Title: PA1204 (NAD(P)H-dependent FMN reductase PA1204) in Pseudomonas aeruginosa

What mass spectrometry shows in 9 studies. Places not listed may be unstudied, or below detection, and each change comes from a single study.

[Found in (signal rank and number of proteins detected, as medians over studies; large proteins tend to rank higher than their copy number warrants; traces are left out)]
- cultured cells | #1200 of 2800 (8 studies, middle half 970 to 1300)
- cultured cells (Pseudomonas aeruginosa with Pseudomonas phage WCHPA-P1) | #2200 of 3400 (1 study)

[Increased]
- oxaborole-resistant mutant 5 vs wild type, in Pseudomonas aeruginosa cultured in LB medium to early stationary phase: 2.1-fold (n=4)
- oxaborole-resistant mutant 7 vs wild type, in Pseudomonas aeruginosa cultured in LB medium to early stationary phase: 1.9-fold (n=4)
- oxaborole-resistant mutant 10 vs wild type, in Pseudomonas aeruginosa cultured in LB medium to early stationary phase: 1.9-fold (n=4)
- oxaborole-resistant mutant 11 vs wild type, in Pseudomonas aeruginosa cultured in LB medium to early stationary phase: 1.9-fold (n=4)

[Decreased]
- carbenicillin (4 h) vs untreated 4 h control, in Pseudomonas aeruginosa clinical isolate LESB58 grown in cation-adjusted Mueller-Hinton broth: 1.6-fold (n=4)